## Homo sapiens cDNA, FLJ93804, highly similar to Homo sapiens gp25L2 protein (HSGP25L2G), mRNA (B2R8A2)

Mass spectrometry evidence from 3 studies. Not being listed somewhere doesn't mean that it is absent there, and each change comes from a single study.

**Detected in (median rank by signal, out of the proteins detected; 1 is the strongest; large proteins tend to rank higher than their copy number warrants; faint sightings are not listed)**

- gingival fibroblasts (Homo sapiens with Human alphaherpesvirus 1) | no. 370 of 5200 (1 study)
- T24 cells | no. 2100 of 5700 (1 study)
- blood platelets | no. 2000 of 4100 (1 study)